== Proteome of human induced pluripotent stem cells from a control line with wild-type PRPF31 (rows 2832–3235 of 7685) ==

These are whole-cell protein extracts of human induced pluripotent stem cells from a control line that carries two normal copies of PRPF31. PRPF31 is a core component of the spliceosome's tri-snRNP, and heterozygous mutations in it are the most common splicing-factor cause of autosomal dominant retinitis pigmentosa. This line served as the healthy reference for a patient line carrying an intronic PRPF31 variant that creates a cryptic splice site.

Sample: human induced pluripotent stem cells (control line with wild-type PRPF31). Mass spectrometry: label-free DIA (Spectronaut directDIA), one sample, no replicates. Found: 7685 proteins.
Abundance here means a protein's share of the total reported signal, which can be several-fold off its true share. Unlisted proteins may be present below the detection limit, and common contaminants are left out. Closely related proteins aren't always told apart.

* 26S proteasome non-ATPase regulatory subunit 9 (PSMD9) [30 ppm]
* ATPase MORC2 (MORC2) [30 ppm]
* Gasdermin-D (GSDMD) [30 ppm]
* Indoleamine 2,3-dioxygenase 1 (IDO1) [30 ppm]
* Propionyl-CoA carboxylase beta chain, mitochondrial (PCCB) [30 ppm]
* S-formylglutathione hydrolase (ESD) [30 ppm]
* Armadillo repeat-containing X-linked protein 1 (ARMCX1) [30 ppm]
* Protein transport protein Sec16A (SEC16A) [30 ppm]
* Homeobox protein TGIF1 (TGIF1) [30 ppm]
* Ethylmalonyl-CoA decarboxylase (ECHDC1) [30 ppm]
* DNA-directed RNA polymerases I and III subunit RPAC2 (POLR1D) [30 ppm]
* NADH dehydrogenase [ubiquinone] 1 alpha subcomplex assembly factor 3 (NDUFAF3) [30 ppm]
* 60S ribosomal export protein NMD3 (NMD3) [30 ppm]
* Pre-B-cell leukemia transcription factor-interacting protein 1 (PBXIP1) [30 ppm]
* Rho-associated protein kinase 2 (ROCK2) [30 ppm]
* DNA-directed RNA polymerase I subunit RPA2 (POLR1B) [30 ppm]
* NADH dehydrogenase [ubiquinone] 1 beta subcomplex subunit 8, mitochondrial (NDUFB8) [30 ppm]
* DNA mismatch repair protein Mlh1 (MLH1) [30 ppm]
* Coiled-coil and C2 domain-containing protein 1A (CC2D1A) [30 ppm]
* Ubiquitin carboxyl-terminal hydrolase 15 (USP15) [30 ppm]
* A-kinase anchor protein 8-like (AKAP8L) [30 ppm]
* Nuclear receptor corepressor 1 (NCOR1) [30 ppm]
* Pyruvate carboxylase, mitochondrial (PC) [30 ppm]
* Nuclear receptor corepressor 2 (NCOR2) [30 ppm]
* Isochorismatase domain-containing protein 2 (ISOC2) [30 ppm]
* Zinc finger CCCH domain-containing protein 7B (ZC3H7B) [30 ppm]
* ESF1 homolog (ESF1) [30 ppm]
* Nucleoside diphosphate kinase, mitochondrial (NME4) [30 ppm]
* Polyhomeotic-like protein 1 (PHC1) [30 ppm]
* Gephyrin (GPHN) [30 ppm]
* Eukaryotic translation initiation factor 4E-binding protein 1 (EIF4EBP1) [30 ppm]
* PTB domain-containing engulfment adapter protein 1 (GULP1) [30 ppm]
* Serpin B6 (SERPINB6) [30 ppm]
* HCLS1-associated protein X-1 (HAX1) [30 ppm]
* NADP-dependent malic enzyme (ME1) [30 ppm]
* Atlastin-3 (ATL3) [30 ppm]
* Pre-mRNA-splicing factor ATP-dependent RNA helicase DHX16 (DHX16) [30 ppm]
* Phosphatidylinositol 4-kinase type 2-alpha (PI4K2A) [30 ppm]
* TATA-binding protein-associated factor 172 (BTAF1) [30 ppm]
* Protein CIP2A (CIP2A) [30 ppm]
* 2,4-dienoyl-CoA reductase [(3E)-enoyl-CoA-producing], mitochondrial (DECR1) [30 ppm]
* Serine/threonine-protein kinase mTOR (MTOR) [30 ppm]
* Zinc finger CCCH domain-containing protein 18 (ZC3H18) [30 ppm]
* Putative E3 ubiquitin-protein ligase UBR7 (UBR7) [29 ppm]
* Methylmalonyl-CoA mutase, mitochondrial (MMUT) [29 ppm]
* M-phase phosphoprotein 6 (MPHOSPH6) [29 ppm]
* AP-1 complex subunit mu-2 (AP1M2) [29 ppm]
* DCN1-like protein 1 (DCUN1D1) [29 ppm]
* Arfaptin-2 (ARFIP2) [29 ppm]
* Vascular endothelial zinc finger 1 (VEZF1) [29 ppm]
* NudC domain-containing protein 3 (NUDCD3) [29 ppm]
* HAUS augmin-like complex subunit 1 (HAUS1) [29 ppm]
* Zinc transporter ZIP10 (SLC39A10) [29 ppm]
* Frizzled-2 (FZD2) [29 ppm]
* AN1-type zinc finger protein 6 (ZFAND6) [29 ppm]
* Luc7-like protein 3 (LUC7L3) [29 ppm]
* Polynucleotide 5'-hydroxyl-kinase NOL9 (NOL9) [29 ppm]
* Coronin-1A (CORO1A) [29 ppm]
* Atypical kinase COQ8B, mitochondrial (COQ8B) [29 ppm]
* Synaptogyrin-1 (SYNGR1) [29 ppm]
* Protein NDRG2 (NDRG2) [29 ppm]
* Bromodomain-containing protein 2 (BRD2) [29 ppm]
* ER membrane protein complex subunit 4 (EMC4) [29 ppm]
* Ribosomal protein S6 kinase alpha-3 (RPS6KA3) [29 ppm]
* Tetratricopeptide repeat protein 4 (TTC4) [29 ppm]
* Armadillo repeat-containing X-linked protein 3 (ARMCX3) [29 ppm]
* Exosome complex component CSL4 (EXOSC1) [29 ppm]
* Peptidyl-prolyl cis-trans isomerase FKBP5 (FKBP5) [29 ppm]
* Ubiquitin carboxyl-terminal hydrolase 24 (USP24) [29 ppm]
* Kinesin-like protein KIF21A (KIF21A) [29 ppm]
* Endoribonuclease LACTB2 (LACTB2) [29 ppm]
* Core-binding factor subunit beta (CBFB) [29 ppm]
* Tyrosine-protein kinase Lyn (LYN) [29 ppm]
* Syndetin (VPS50) [29 ppm]
* Bone marrow stromal antigen 2 (BST2) [29 ppm]
* Centromere protein F (CENPF) [29 ppm]
* Dephospho-CoA kinase domain-containing protein (DCAKD) [29 ppm]
* N-terminal kinase-like protein (SCYL1) [29 ppm]
* Secretory carrier-associated membrane protein 1 (SCAMP1) [29 ppm]
* RING finger protein 214 (RNF214) [29 ppm]
* Exocyst complex component 2 (EXOC2) [29 ppm]
* Chromodomain-helicase-DNA-binding protein 1 (CHD1) [29 ppm]
* Bromodomain adjacent to zinc finger domain protein 2A (BAZ2A) [29 ppm]
* Hydroxysteroid dehydrogenase-like protein 2 (HSDL2) [29 ppm]
* Peptidylprolyl isomerase domain and WD repeat-containing protein 1 (PPWD1) [29 ppm]
* Coiled-coil domain-containing protein 86 (CCDC86) [29 ppm]
* Biorientation of chromosomes in cell division protein 1-like 1 (BOD1L1) [29 ppm]
* GSK3B-interacting protein (GSKIP) [29 ppm]
* Probable ribosome biogenesis protein RLP24 (RSL24D1) [29 ppm]
* Dihydrofolate reductase (DHFR) [29 ppm]
* Fatty acyl-CoA reductase 1 (FAR1) [29 ppm]
* Large neutral amino acids transporter small subunit 2 (SLC7A8) [29 ppm]
* WD repeat-containing protein 75 (WDR75) [29 ppm]
* Gem-associated protein 6 (GEMIN6) [29 ppm]
* Interferon regulatory factor 2-binding protein 1 (IRF2BP1) [29 ppm]
* UPF0488 protein C8orf33 (C8orf33) [29 ppm]
* Pyruvate dehydrogenase protein X component, mitochondrial (PDHX) [29 ppm]
* WD repeat-containing protein 48 (WDR48) [29 ppm]
* E3 ubiquitin-protein ligase ARIH2 (ARIH2) [29 ppm]
* Threonylcarbamoyladenosine tRNA methylthiotransferase (CDKAL1) [29 ppm]
* Integrator complex subunit 13 (INTS13) [29 ppm]
* Golgi-resident adenosine 3',5'-bisphosphate 3'-phosphatase (BPNT2) [28 ppm]
* NADPH:adrenodoxin oxidoreductase, mitochondrial (FDXR) [28 ppm]
* Serine/threonine-protein kinase A-Raf (ARAF) [28 ppm]
* Protein VAC14 homolog (VAC14) [28 ppm]
* CDKN2A-interacting protein (CDKN2AIP) [28 ppm]
* Occludin (OCLN) [28 ppm]
* Microtubule nucleation factor SSNA1 (SSNA1) [28 ppm]
* Plasma membrane calcium-transporting ATPase 1 (ATP2B1) [28 ppm]
* E3 ubiquitin-protein ligase NEDD4-like (NEDD4L) [28 ppm]
* Cyclin-G-associated kinase (GAK) [28 ppm]
* NHL repeat-containing protein 2 (NHLRC2) [28 ppm]
* Polycomb protein EED (EED) [28 ppm]
* PMS1 protein homolog 1 (PMS1) [28 ppm]
* La-related protein 4B (LARP4B) [28 ppm]
* E3 ubiquitin-protein ligase RNF138 (RNF138) [28 ppm]
* Inner centromere protein (INCENP) [28 ppm]
* Recombining binding protein suppressor of hairless (RBPJ) [28 ppm]
* Pre-mRNA-processing factor 17 (CDC40) [28 ppm]
* Small ribosomal subunit protein uS12m (MRPS12) [28 ppm]
* Segment polarity protein dishevelled homolog DVL-2 (DVL2) [28 ppm]
* 3-ketoacyl-CoA thiolase, peroxisomal (ACAA1) [28 ppm]
* Myotrophin (MTPN) [28 ppm]
* Zinc finger MIZ domain-containing protein 1 (ZMIZ1) [28 ppm]
* Deoxyribonuclease-2-alpha (DNASE2) [28 ppm]
* Myeloid leukemia factor 2 (MLF2) [28 ppm]
* RNA-binding protein Musashi homolog 1 (MSI1) [28 ppm]
* Nucleolar pre-ribosomal-associated protein 1 (URB1) [28 ppm]
* Protein disulfide-isomerase A5 (PDIA5) [28 ppm]
* REST corepressor 2 (RCOR2) [28 ppm]
* LanC-like protein 2 (LANCL2) [28 ppm]
* Nuclear valosin-containing protein-like (NVL) [28 ppm]
* Mitochondrial import inner membrane translocase subunit TIM14 (DNAJC19) [28 ppm]
* Trafficking protein particle complex subunit 2-like protein (TRAPPC2L) [28 ppm]
* General transcription factor 3C polypeptide 3 (GTF3C3) [28 ppm]
* Exocyst complex component 3 (EXOC3) [28 ppm]
* Carboxymethylenebutenolidase homolog (CMBL) [28 ppm]
* Receptor-type tyrosine-protein phosphatase F (PTPRF) [28 ppm]
* Volume-regulated anion channel subunit LRRC8A (LRRC8A) [28 ppm]
* AH receptor-interacting protein (AIP) [28 ppm]
* AP-3 complex subunit sigma-1 (AP3S1) [28 ppm]
* Cytochrome b5 type B (CYB5B) [28 ppm]
* Transmembrane protein 209 (TMEM209) [28 ppm]
* Calcineurin subunit B type 1 (PPP3R1) [28 ppm]
* Partner of Y14 and mago (PYM1) [28 ppm]
* Proline-rich protein PRCC (PRCC) [28 ppm]
* Ganglioside-induced differentiation-associated protein 1 (GDAP1) [28 ppm]
* Coronin-2A (CORO2A) [28 ppm]
* Glutamine synthetase (GLUL) [28 ppm]
* Casein kinase I isoform epsilon (CSNK1E) [28 ppm]
* Beta-2-microglobulin (B2M) [28 ppm]
* Sorting nexin-9 (SNX9) [28 ppm]
* Cullin-associated NEDD8-dissociated protein 2 (CAND2) [28 ppm]
* Syntaxin-4 (STX4) [28 ppm]
* 28S rRNA (uridine-N(3))-methyltransferase (SPOUT1) [28 ppm]
* Endoribonuclease Dicer (DICER1) [28 ppm]
* ATP synthase F(0) complex subunit f, mitochondrial (ATP5MF) [28 ppm]
* Thiopurine S-methyltransferase (TPMT) [28 ppm]
* Deoxycytidine kinase (DCK) [28 ppm]
* Rho-related GTP-binding protein RhoG (RHOG) [27 ppm]
* Choline transporter-like protein 1 (SLC44A1) [27 ppm]
* GPI-anchor transamidase component GPAA1 (GPAA1) [27 ppm]
* Set1/Ash2 histone methyltransferase complex subunit ASH2 (ASH2L) [27 ppm]
* Serine/threonine-protein kinase WNK2 (WNK2) [27 ppm]
* Arginine/serine-rich protein PNISR (PNISR) [27 ppm]
* Homer protein homolog 1 (HOMER1) [27 ppm]
* Cytoplasmic protein NCK2 (NCK2) [27 ppm]
* Putative divalent cation/proton antiporter TMEM165 (TMEM165) [27 ppm]
* Chromobox protein homolog 2 (CBX2) [27 ppm]
* Serine/threonine-protein phosphatase 1 regulatory subunit 10 (PPP1R10) [27 ppm]
* Acyl-coenzyme A thioesterase 1 (ACOT1) [27 ppm]
* Unconventional myosin-XVIIIa (MYO18A) [27 ppm]
* Nucleotidyltransferase MB21D2 (MB21D2) [27 ppm]
* Guanine nucleotide-binding protein G(I)/G(S)/G(O) subunit gamma-12 (GNG12) [27 ppm]
* Protein mago nashi homolog (MAGOH) [27 ppm]
* Protein AATF (AATF) [27 ppm]
* Secretory carrier-associated membrane protein 2 (SCAMP2) [27 ppm]
* C-Jun-amino-terminal kinase-interacting protein 4 (SPAG9) [27 ppm]
* DNA-binding protein inhibitor ID-1 (ID1) [27 ppm]
* SRSF protein kinase 2 (SRPK2) [27 ppm]
* Zinc finger protein 813 (ZNF813) [27 ppm]
* Multiple myeloma tumor-associated protein 2 (MMTAG2) [27 ppm]
* Mediator of RNA polymerase II transcription subunit 4 (MED4) [27 ppm]
* Metastasis-associated protein MTA3 (MTA3) [27 ppm]
* PRA1 family protein 2 (PRAF2) [27 ppm]
* Stromal membrane-associated protein 1 (SMAP1) [27 ppm]
* General transcription factor IIE subunit 1 (GTF2E1) [27 ppm]
* GDP-L-fucose synthase (GFUS) [27 ppm]
* FUN14 domain-containing protein 2 (FUNDC2) [27 ppm]
* Transcription factor SOX-2 (SOX2) [27 ppm]
* Neuron navigator 1 (NAV1) [27 ppm]
* Metal cation symporter ZIP14 (SLC39A14) [27 ppm]
* eIF-2-alpha kinase GCN2 (EIF2AK4) [27 ppm]
* Protein Wiz (WIZ) [27 ppm]
* Serine/threonine-protein phosphatase 4 regulatory subunit 2 (PPP4R2) [27 ppm]
* Mitochondrial import inner membrane translocase subunit Tim9 (TIMM9) [27 ppm]
* WD repeat-containing protein 7 (WDR7) [27 ppm]
* Glycogenin-2 (GYG2) [27 ppm]
* UPF0696 protein C11orf68 (C11orf68) [27 ppm]
* 2-oxoisovalerate dehydrogenase subunit alpha, mitochondrial (BCKDHA) [27 ppm]
* Peroxisomal biogenesis factor 19 (PEX19) [27 ppm]
* BAG family molecular chaperone regulator 2 (BAG2) [27 ppm]
* Coiled-coil domain-containing protein 134 (CCDC134) [27 ppm]
* Putative RNA-binding protein 15B (RBM15B) [27 ppm]
* Nucleoporin NDC1 (NDC1) [27 ppm]
* Histone H1.2 (H1-2) [27 ppm]
* Nucleoporin p58/p45 (NUP58) [27 ppm]
* PHD finger protein 3 (PHF3) [27 ppm]
* SIN3-HDAC complex-associated factor (SINHCAF) [27 ppm]
* Nuclear envelope pore membrane protein POM 121C (POM121C) [27 ppm]
* 5'-AMP-activated protein kinase subunit gamma-1 (PRKAG1) [27 ppm]
* Methionine synthase (MTR) [27 ppm]
* Mitochondrial disaggregase (CLPB) [26 ppm]
* RNA-binding protein MEX3B (MEX3B) [26 ppm]
* Glycogen synthase kinase-3 alpha (GSK3A) [26 ppm]
* LIM domain-binding protein 1 (LDB1) [26 ppm]
* Mitochondrial import inner membrane translocase subunit Tim29 (TIMM29) [26 ppm]
* Ubiquitin-like protein ISG15 (ISG15) [26 ppm]
* Palmitoyltransferase ZDHHC13 (ZDHHC13) [26 ppm]
* Poly(A) RNA polymerase, mitochondrial (MTPAP) [26 ppm]
* YEATS domain-containing protein 4 (YEATS4) [26 ppm]
* cAMP-dependent protein kinase type II-beta regulatory subunit (PRKAR2B) [26 ppm]
* Lipid droplet-associated hydrolase (LDAH) [26 ppm]
* GDP-fucose protein O-fucosyltransferase 1 (POFUT1) [26 ppm]
* Sex comb on midleg-like protein 2 (SCML2) [26 ppm]
* Signal transducing adapter molecule 1 (STAM) [26 ppm]
* TraB domain-containing protein (TRABD) [26 ppm]
* Pseudouridylate synthase TRUB1 (TRUB1) [26 ppm]
* Cyclin-dependent kinase 4 (CDK4) [26 ppm]
* Ubiquitin-conjugating enzyme E2 G2 (UBE2G2) [26 ppm]
* Lysosomal alpha-glucosidase (GAA) [26 ppm]
* MAP7 domain-containing protein 3 (MAP7D3) [26 ppm]
* Ras-related protein Rab-23 (RAB23) [26 ppm]
* Macrophage-capping protein (CAPG) [26 ppm]
* Pre-mRNA-splicing factor ATP-dependent RNA helicase PRP16 (DHX38) [26 ppm]
* Protein HEXIM1 (HEXIM1) [26 ppm]
* Fanconi anemia group D2 protein (FANCD2) [26 ppm]
* E3 ubiquitin-protein ligase BRE1B (RNF40) [26 ppm]
* Rho guanine nucleotide exchange factor 7 (ARHGEF7) [26 ppm]
* Ankyrin repeat and LEM domain-containing protein 2 (ANKLE2) [26 ppm]
* Mediator of RNA polymerase II transcription subunit 1 (MED1) [26 ppm]
* Sin3 histone deacetylase corepressor complex component SDS3 (SUDS3) [26 ppm]
* Transmembrane emp24 domain-containing protein 5 (TMED5) [26 ppm]
* Dihydropyrimidinase-related protein 4 (DPYSL4) [26 ppm]
* STARD3 N-terminal-like protein (STARD3NL) [26 ppm]
* Oxysterol-binding protein-related protein 8 (OSBPL8) [26 ppm]
* ADP-ribosylation factor-binding protein GGA3 (GGA3) [26 ppm]
* N-alpha-acetyltransferase 35, NatC auxiliary subunit (NAA35) [26 ppm]
* Apoptosis regulator BAX (BAX) [26 ppm]
* Striatin-3 (STRN3) [26 ppm]
* ATP-dependent RNA helicase DDX51 (DDX51) [26 ppm]
* Chitobiosyldiphosphodolichol beta-mannosyltransferase (ALG1) [26 ppm]
* FYVE, RhoGEF and PH domain-containing protein 4 (FGD4) [26 ppm]
* Protein transport protein Sec24B (SEC24B) [26 ppm]
* Cytochrome c oxidase assembly factor 6 homolog (COA6) [26 ppm]
* CTTNBP2 N-terminal-like protein (CTTNBP2NL) [26 ppm]
* tRNA (guanine(37)-N(1))-methyltransferase (TRMT5) [26 ppm]
* ERI1 exoribonuclease 3 (ERI3) [26 ppm]
* Cyclin-dependent kinase 13 (CDK13) [26 ppm]
* Protein regulator of cytokinesis 1 (PRC1) [26 ppm]
* U5 small nuclear ribonucleoprotein TSSC4 (TSSC4) [26 ppm]
* DNA polymerase epsilon catalytic subunit A (POLE) [26 ppm]
* Nesprin-2 (SYNE2) [26 ppm]
* Protein misato homolog 1 (MSTO1) [26 ppm]
* Deoxyribonuclease TATDN1 (TATDN1) [26 ppm]
* Dual E2 ubiquitin-conjugating enzyme/E3 ubiquitin-protein ligase BIRC6 (BIRC6) [26 ppm]
* 3-ketodihydrosphingosine reductase (KDSR) [26 ppm]
* Dual specificity mitogen-activated protein kinase kinase 2 (MAP2K2) [26 ppm]
* Transcription initiation factor IIE subunit beta (GTF2E2) [26 ppm]
* Superkiller complex protein 3 (SKIC3) [26 ppm]
* Kinesin-like protein KIFC1 (KIFC1) [26 ppm]
* CD59 glycoprotein (CD59) [26 ppm]
* DNA mismatch repair protein Msh3 (MSH3) [26 ppm]
* COX assembly mitochondrial protein 2 homolog (CMC2) [26 ppm]
* A-kinase anchor protein 1, mitochondrial (AKAP1) [26 ppm]
* Pre-mRNA-splicing factor 38B (PRPF38B) [26 ppm]
* 3-keto-steroid reductase/17-beta-hydroxysteroid dehydrogenase 7 (HSD17B7) [26 ppm]
* Cell division cycle-associated protein 2 (CDCA2) [26 ppm]
* Synaptotagmin-2 (SYT2) [26 ppm]
* tRNA (34-2'-O)-methyltransferase regulator WDR6 (WDR6) [26 ppm]
* rRNA-processing protein FCF1 homolog (FCF1) [26 ppm]
* Esterase OVCA2 (OVCA2) [26 ppm]
* Cysteine-rich PDZ-binding protein (CRIPT) [25 ppm]
* Aspartyl/asparaginyl beta-hydroxylase (ASPH) [25 ppm]
* F-box only protein 30 (FBXO30) [25 ppm]
* Protein CUSTOS (CUSTOS) [25 ppm]
* Ankycorbin (RAI14) [25 ppm]
* Chromodomain-helicase-DNA-binding protein 1-like (CHD1L) [25 ppm]
* Origin recognition complex subunit 3 (ORC3) [25 ppm]
* DNA-directed RNA polymerase III subunit RPC4 (POLR3D) [25 ppm]
* Transcription factor JunD (JUND) [25 ppm]
* Cell division cycle protein 27 homolog (CDC27) [25 ppm]
* Metaxin-2 (MTX2) [25 ppm]
* Glutamine amidotransferase-like class 1 domain-containing protein 1 (GATD1) [25 ppm]
* Protein FAM133B (FAM133B/FAM133A) [25 ppm]
* Phosphoinositide 3-kinase regulatory subunit 4 (PIK3R4) [25 ppm]
* LIM and senescent cell antigen-like-containing domain protein 1 (LIMS1) [25 ppm]
* Histone acetyltransferase p300 (EP300) [25 ppm]
* Golgin subfamily B member 1 (GOLGB1) [25 ppm]
* Histone acetyltransferase KAT7 (KAT7) [25 ppm]
* Vacuolar protein sorting-associated protein 33B (VPS33B) [25 ppm]
* Arf-GAP with coiled-coil, ANK repeat and PH domain-containing protein 2 (ACAP2) [25 ppm]
* Activating signal cointegrator 1 complex subunit 2 (ASCC2) [25 ppm]
* Uncharacterized protein C11orf98 (C11orf98) [25 ppm]
* Omega-amidase NIT2 (NIT2) [25 ppm]
* Glutamate--cysteine ligase regulatory subunit (GCLM) [25 ppm]
* Ribose-5-phosphate isomerase (RPIA) [25 ppm]
* PRA1 family protein 3 (ARL6IP5) [25 ppm]
* Regulator of nonsense transcripts 2 (UPF2) [25 ppm]
* Protein tweety homolog 3 (TTYH3) [25 ppm]
* ADP-ribose pyrophosphatase, mitochondrial (NUDT9) [25 ppm]
* 2-oxoadipate dehydrogenase complex component E1 (DHTKD1) [25 ppm]
* 3'(2'),5'-bisphosphate nucleotidase 1 (BPNT1) [25 ppm]
* Centromere protein V (CENPV) [25 ppm]
* Endothelial protein C receptor (PROCR) [25 ppm]
* General transcription and DNA repair factor IIH helicase subunit XPD (ERCC2) [25 ppm]
* Glucosamine 6-phosphate N-acetyltransferase (GNPNAT1) [25 ppm]
* Helicase-like transcription factor (HLTF) [25 ppm]
* Small ribosomal subunit protein uS15m (MRPS15) [25 ppm]
* Cathepsin L2 (CTSV) [25 ppm]
* ELAV-like protein 2 (ELAVL2) [25 ppm]
* DnaJ homolog subfamily C member 13 (DNAJC13) [25 ppm]
* Wolframin (WFS1) [25 ppm]
* Syntaxin-3 (STX3) [25 ppm]
* SH2/SH3 adapter protein NCK1 (NCK1) [25 ppm]
* Unconventional myosin-VI (MYO6) [25 ppm]
* Methylglutaconyl-CoA hydratase, mitochondrial (AUH) [25 ppm]
* Tetratricopeptide repeat protein 27 (TTC27) [25 ppm]
* CCA tRNA nucleotidyltransferase 1, mitochondrial (TRNT1) [25 ppm]
* Actin-related protein 10 (ACTR10) [25 ppm]
* VIP36-like protein (LMAN2L) [25 ppm]
* DNA replication complex GINS protein PSF1 (GINS1) [25 ppm]
* NF-kappa-B-activating protein (NKAP) [25 ppm]
* U3 small nucleolar RNA-associated protein 25 homolog (UTP25) [25 ppm]
* CLIP-associating protein 2 (CLASP2) [25 ppm]
* RNA-binding motif protein, X-linked 2 (RBMX2) [24 ppm]
* Wings apart-like protein homolog (WAPL) [24 ppm]
* Zinc finger protein 593 (ZNF593) [24 ppm]
* Thymidylate synthase (TYMS) [24 ppm]
* Mediator of RNA polymerase II transcription subunit 19 (MED19) [24 ppm]
* Sequestosome-1 (SQSTM1) [24 ppm]
* Testis development-related protein (TDRP) [24 ppm]
* Splicing factor YJU2 (YJU2) [24 ppm]
* Mitochondrial dicarboxylate carrier (SLC25A10) [24 ppm]
* Spindlin-1 (SPIN1) [24 ppm]
* Short/branched chain specific acyl-CoA dehydrogenase, mitochondrial (ACADSB) [24 ppm]
* Glycogen phosphorylase, liver form (PYGL) [24 ppm]
* Myc-associated zinc finger protein (MAZ) [24 ppm]
* Cleavage stimulation factor subunit 2 tau variant (CSTF2T) [24 ppm]
* Protein FAM118B (FAM118B) [24 ppm]
* Kunitz-type protease inhibitor 2 (SPINT2) [24 ppm]
* Citron Rho-interacting kinase (CIT) [24 ppm]
* AT-rich interactive domain-containing protein 1B (ARID1B) [24 ppm]
* Glutamyl-tRNA(Gln) amidotransferase subunit A, mitochondrial (QRSL1) [24 ppm]
* CUGBP Elav-like family member 2 (CELF2) [24 ppm]
* Lysine-specific demethylase 2A (KDM2A) [24 ppm]
* RNA exonuclease 4 (REXO4) [24 ppm]
* Importin subunit alpha-5 (KPNA1) [24 ppm]
* Rabankyrin-5 (ANKFY1) [24 ppm]
* Ribosomal biogenesis factor (RBIS) [24 ppm]
* CDK5 regulatory subunit-associated protein 3 (CDK5RAP3) [24 ppm]
* Mannose-1-phosphate guanylyltransferase regulatory subunit alpha (GMPPA) [24 ppm]
* Ufm1-specific protease 2 (UFSP2) [24 ppm]
* Exocyst complex component 6B (EXOC6B) [24 ppm]
* Splicing factor 3B subunit 4 (SF3B4) [24 ppm]
* Prolyl endopeptidase-like (PREPL) [24 ppm]
* Peroxisomal acyl-coenzyme A oxidase 1 (ACOX1) [24 ppm]
* Integrator complex subunit 1 (INTS1) [24 ppm]
* Guanine nucleotide-binding protein G(o) subunit alpha (GNAO1) [24 ppm]
* Syntaxin-5 (STX5) [24 ppm]
* tRNA (adenine(58)-N(1))-methyltransferase non-catalytic subunit TRM6 (TRMT6) [24 ppm]
* Pseudouridylate synthase RPUSD2 (RPUSD2) [24 ppm]
* Lysophospholipid acyltransferase 5 (LPCAT3) [24 ppm]
* Dynactin subunit 5 (DCTN5) [24 ppm]
* Ubiquitin-like modifier-activating enzyme 5 (UBA5) [24 ppm]
* Ras-related GTP-binding protein D (RRAGD) [24 ppm]
* Transmembrane protein 230 (TMEM230) [24 ppm]
* Sodium- and chloride-dependent creatine transporter 1 (SLC6A8) [24 ppm]
* Protein odr-4 homolog (ODR4) [24 ppm]
* Synaptojanin-2-binding protein (SYNJ2BP) [24 ppm]
* Nucleoside diphosphate kinase homolog 7 (NME7) [24 ppm]
* Cysteine protease ATG4B (ATG4B) [24 ppm]
* Large ribosomal subunit protein mL66 (MRPS18A) [24 ppm]
* tRNA (guanine-N(7)-)-methyltransferase (METTL1) [24 ppm]
* Triokinase/FMN cyclase (TKFC) [24 ppm]
* E3 ubiquitin-protein ligase HERC2 (HERC2) [24 ppm]
* Protein kinase C delta type (PRKCD) [24 ppm]
* NADH dehydrogenase [ubiquinone] iron-sulfur protein 5 (NDUFS5) [24 ppm]
* Splicing factor, arginine/serine-rich 19 (SCAF1) [24 ppm]
* Cathepsin Z (CTSZ) [24 ppm]
* Paladin (PALD1) [24 ppm]
* Tuftelin-interacting protein 11 (TFIP11) [24 ppm]
* CDKN2AIP N-terminal-like protein (CDKN2AIPNL) [24 ppm]
* CCHC-type zinc finger nucleic acid binding protein (CNBP) [24 ppm]
* Anaphase-promoting complex subunit 5 (ANAPC5) [24 ppm]
* Microfibrillar-associated protein 1 (MFAP1) [24 ppm]
* RNA-binding protein Nova-2 (NOVA2) [24 ppm]
* Kinetochore-associated protein NSL1 homolog (NSL1) [24 ppm]
* Guanine nucleotide-binding protein subunit beta-4 (GNB4) [24 ppm]
* 11-beta-hydroxysteroid dehydrogenase type 2 (HSD11B2) [24 ppm]
* Bifunctional 3'-phosphoadenosine 5'-phosphosulfate synthase 2 (PAPSS2) [24 ppm]
* ATPase family gene 2 protein homolog A (AFG2A) [24 ppm]
* Etoposide-induced protein 2.4 homolog (EI24) [24 ppm]
* Extended synaptotagmin-2 (ESYT2) [24 ppm]